PA2G4 (Proliferation-associated 2G4), Canis lupus

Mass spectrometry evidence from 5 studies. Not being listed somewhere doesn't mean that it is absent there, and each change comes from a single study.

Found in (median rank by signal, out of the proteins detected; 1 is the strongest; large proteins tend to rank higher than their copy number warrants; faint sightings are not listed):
SI-6 cells (Canis lupus familiaris with Influenza A virus) — #300 of 1300 (1 study)
endothelial colony-forming cells — #780 of 7200 (1 study)
MDCK cells (Canis lupus familiaris with Influenza A virus) — #360 of 1300 (1 study)
mammary tumor — #490 of 2000 (1 study)

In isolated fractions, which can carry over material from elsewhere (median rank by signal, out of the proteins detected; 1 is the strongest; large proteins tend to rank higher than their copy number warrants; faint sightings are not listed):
dog uterine stromal cells, extracellular vesicles — #480 of 2200 (1 study)
duodenum, mucus — #660 of 3300 (1 study)
jejunum, mucus — #690 of 3500 (1 study)
ileum, mucus — #740 of 3100 (1 study)
proximal colon, mucus — #950 of 3200 (1 study)